Title: CELE_ZK858.7, tRNA (adenine(58)-N(1))-methyltransferase non-catalytic subunit TRM6 in Caenorhabditis elegans [Q94416]

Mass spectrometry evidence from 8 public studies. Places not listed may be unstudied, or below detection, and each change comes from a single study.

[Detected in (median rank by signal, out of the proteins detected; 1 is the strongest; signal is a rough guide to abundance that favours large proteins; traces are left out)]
young adult; rank 1600 of 5200 (2 studies, 1100 to 2100)
whole organism; rank 2200 of 3800 (2 studies, 1900 to 2500)
larva; rank 2200 of 3300 (1 study)
whole animal; rank 3100 of 6000 (1 study)

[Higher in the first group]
day 15 vs day 1 of adulthood, wild type — whole adult C. elegans worms — 2.5-fold (n=4)
tif-1A RNAi vs control RNAi at adult day 12 — whole adult Caenorhabditis elegans worms fed E. coli HT115 — 1.5-fold (n=5)
ncl-1 RNAi vs control RNAi at adult day 2 — whole adult Caenorhabditis elegans worms fed E. coli HT115 — 2-fold (n=5)
ncl-1 RNAi vs control RNAi at adult day 6 — whole adult Caenorhabditis elegans worms fed E. coli HT115 — 1.9-fold (n=5)
ncl-1 RNAi vs control RNAi at adult day 12 — whole adult Caenorhabditis elegans worms fed E. coli HT115 — 2.7-fold (n=5)

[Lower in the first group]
daf-2(e1370) vs wild type, both at day 15 of adulthood — whole adult C. elegans worms — 2.4-fold (n=4)
adult day 12 vs adult day 2, both control RNAi — whole adult Caenorhabditis elegans worms fed E. coli HT115 — 1.6-fold (n=5)